Trypanosoma cruzi 60S ribosomal protein L2, putative (MOQ_007971)

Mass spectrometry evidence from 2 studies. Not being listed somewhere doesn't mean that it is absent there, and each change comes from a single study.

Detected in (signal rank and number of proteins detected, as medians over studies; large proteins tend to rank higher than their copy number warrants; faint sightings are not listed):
  cultured cells (Trypanosoma cruzi with Rattus norvegicus) — no. 550 of 3100 (1 study)
  cultured cells — no. 880 of 1900 (1 study)
  cultured cells — no. 1000 of 2600 (2 studies)

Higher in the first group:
  amastigotes vs epimastigotes — Trypanosoma cruzi Sylvio X10 amastigotes purified from infected H9-C2 cardiomyocyte cultures vs Trypanosoma cruzi Sylvio X10 epimastigotes from axenic culture — 2-fold (n=4)
  cell-derived trypomastigotes vs epimastigotes — Trypanosoma cruzi Sylvio X10 cell culture-derived trypomastigotes from infected H9-C2 cardiomyocyte cultures vs Trypanosoma cruzi Sylvio X10 epimastigotes from axenic culture — 5.4-fold (n=4)